**Tceal5 Transcription elongation factor A like 5, Rattus norvegicus**

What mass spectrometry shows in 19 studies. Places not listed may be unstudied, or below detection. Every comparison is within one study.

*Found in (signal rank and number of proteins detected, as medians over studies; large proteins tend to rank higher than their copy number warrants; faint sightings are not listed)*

nucleus accumbens: rank 650 of 5900 (2 studies, 340 to 950)
visual cortex: rank 560 of 1900 (1 study)
medial prefrontal cortex: rank 930 of 4500 (1 study)
frontal cortex: rank 1400 of 5800 (2 studies, 160 to 2600)
brain: rank 1800 of 6100 (2 studies, 1000 to 2700)
hippocampus: rank 2400 of 4800 (7 studies, 390 to 5500)
neurointermediate lobe of pituitary: rank 3100 of 7400 (2 studies, 2700 to 3500)
cortical neurons: rank 3200 of 4700 (1 study)
cerebellum molecular layer: rank 3400 of 5100 (1 study)

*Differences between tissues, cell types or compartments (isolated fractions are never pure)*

defect callus with scaffold vs contralateral bone, diabetic rats, 21 days [femoral bone tissue of rats]: 3.1× higher (n=4)

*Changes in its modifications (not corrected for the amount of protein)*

S23 phosphorylation (M0RDJ7): tacrolimus vs DMSO/PEG vehicle [kidney of Wistar rats]: 1.5× lower (n=5)